**P24032, Myosin regulatory light chain 2, smooth muscle minor isoform in Gallus gallus**

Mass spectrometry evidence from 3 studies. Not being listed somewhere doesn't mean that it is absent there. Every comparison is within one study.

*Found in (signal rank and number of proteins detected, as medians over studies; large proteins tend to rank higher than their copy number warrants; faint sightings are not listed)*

- DF-1 cells (Gallus gallus with Infectious bursal disease virus) — #190 of 2900 (1 study)
- midbrain — #400 of 5800 (1 study)
- DF-1 cells — #280 of 2800 (1 study)
- upper beak epithelium — #290 of 1500 (1 study)
- egg tooth — #380 of 1400 (1 study)